== Phosphatidylcholine and phosphatidylinositol species in hind leg skeletal muscle of wild-type male mice ==

Hind leg skeletal muscle from 6-week-old male C57BL/6J mice was homogenized for lipid extraction. Selected phosphatidylcholine (PC) and phosphatidylinositol (PI) species were quantified by targeted LC-MS/MS. Many species on the panel contain palmitoleate or oleate, the products of stearoyl-CoA desaturase 1 (SCD1), so these animals serve as the baseline for SCD1-deficient mice.

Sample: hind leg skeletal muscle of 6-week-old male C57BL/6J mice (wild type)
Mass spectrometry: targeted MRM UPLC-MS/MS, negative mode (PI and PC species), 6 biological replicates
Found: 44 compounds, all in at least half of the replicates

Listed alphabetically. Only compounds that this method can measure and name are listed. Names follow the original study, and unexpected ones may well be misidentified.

PC 14:0_16:0
PC 16:0_16:0
PC 16:0_16:1
PC 16:0_18:1
PC 16:0_18:2
PC 16:0_20:3
PC 16:0_20:4
PC 16:0_22:4
PC 16:0_22:5
PC 16:0_22:6
PC 16:1_18:1
PC 16:1_20:4
PC 18:0_18:1
PC 18:0_18:2
PC 18:0_20:3
PC 18:0_20:4
PC 18:0_22:4
PC 18:0_22:5
PC 18:0_22:6
PC 18:1_18:1
PC 18:1_18:2
PC 18:1_20:3
PC 18:1_20:4
PC 18:1_22:4
PC 18:1_22:5
PC 18:1_22:6
PI 16:0_16:0
PI 16:0_18:1
PI 16:0_18:2
PI 16:0_20:3
PI 16:0_20:4
PI 16:1_18:1
PI 18:0_18:1
PI 18:0_18:2
PI 18:0_20:3
PI 18:0_20:4
PI 18:0_22:4
PI 18:0_22:5
PI 18:0_22:6
PI 18:1_18:1
PI 18:1_18:2
PI 18:1_20:3
PI 18:1_20:4
PI 18:1_22:4

Whole muscle dissected from the leg also contains intermuscular fat and blood, which contribute to the measured phospholipids.